## OTU4, OVARIAN TUMOR DOMAIN-containing deubiquitinating enzyme 4, Arabidopsis thaliana

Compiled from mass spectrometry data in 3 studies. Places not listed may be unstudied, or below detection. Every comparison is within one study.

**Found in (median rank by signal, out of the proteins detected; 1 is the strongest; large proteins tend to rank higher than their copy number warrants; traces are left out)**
seed	#4400 of 7800 (1 study)
whole plant	#5400 of 10000 (1 study)

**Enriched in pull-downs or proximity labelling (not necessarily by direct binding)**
IMTACT affinity-purified vs crude mitochondrial fraction, flower buds — mitochondria from flower buds of Arabidopsis thaliana expressing the IMTACT construct — quantified only in IMTACT bud (n=4)